Alpha-crystallin A chain (cryaa) in Danio rerio [Q8UUZ6]

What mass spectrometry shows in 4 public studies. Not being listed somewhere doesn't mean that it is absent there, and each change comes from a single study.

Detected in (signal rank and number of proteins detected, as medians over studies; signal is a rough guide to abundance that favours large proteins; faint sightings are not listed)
eye; rank 6 of 1700 (2 studies, 6 to 7)
embryo; rank 1000 of 1500 (1 study)

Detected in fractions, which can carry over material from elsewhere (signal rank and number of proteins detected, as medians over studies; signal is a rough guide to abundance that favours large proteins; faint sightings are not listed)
lens, nucleus; rank 7 of 1500 (1 study)
lens, cortex; rank 9 of 1600 (1 study)